mcsB (Protein-arginine kinase) in Bacillus subtilis

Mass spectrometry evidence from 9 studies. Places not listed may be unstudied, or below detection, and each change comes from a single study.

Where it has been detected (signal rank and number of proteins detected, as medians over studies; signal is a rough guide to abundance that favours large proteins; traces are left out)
* spores: no. 400 of 1500 (2 studies, 280 to 520)
* pellicle biofilm: no. 780 of 2500 (1 study)
* cultured cells: no. 850 of 1700 (6 studies, 660 to 1100)

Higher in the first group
* 3% ethanol (60 min) vs untreated — Bacillus subtilis PY79 wild-type cells — 8.3x (n=3)
* 3% ethanol (60 min) vs untreated, in stressosome deletion strain — Bacillus subtilis PY79 cells with clean deletion of rsbRA-rsbS and all other stressosome components — 9.3x (n=3)
* 3% ethanol (60 min) vs untreated, in rsbRA/rsbS stop-codon strain — Bacillus subtilis PY79 cells with stop codons in rsbRA and rsbS and deletion of other stressosome components — 7.4x (n=3)
* 15 min at 54 °C vs before heat shock, wild type — Bacillus subtilis cultures grown in LB medium at 37 °C — 10x (n=3)
* 30 min at 54 °C vs before heat shock, wild type — Bacillus subtilis cultures grown in LB medium at 37 °C — 8.4x (n=3)
* 60 min at 54 °C vs before heat shock, wild type — Bacillus subtilis cultures grown in LB medium at 37 °C — 5.4x (n=3)
* 15 min at 54 °C vs before heat shock, ymcA deletion — Bacillus subtilis cultures grown in LB medium at 37 °C — 7.9x (n=3); this study has 4 more such comparisons
* transition phase vs late exponential phase, wild type — Bacillus subtilis 168 cells grown in LB — 1.8x (n=4)
* transition phase vs late exponential phase, ymcA deletion — Bacillus subtilis 168 cells grown in LB — 2.1x (n=4)
* transition phase vs late exponential phase, (p)ppGpp0 mutant — Bacillus subtilis 168 cells grown in LB — 4.3x (n=4)
* transition phase vs late exponential phase, (p)ppGpp0 ymcA double mutant — Bacillus subtilis 168 cells grown in LB — 3.6x (n=4)
* ymcA deletion vs wild type, late exponential phase — Bacillus subtilis 168 cells grown in LB — 1.9x (n=4)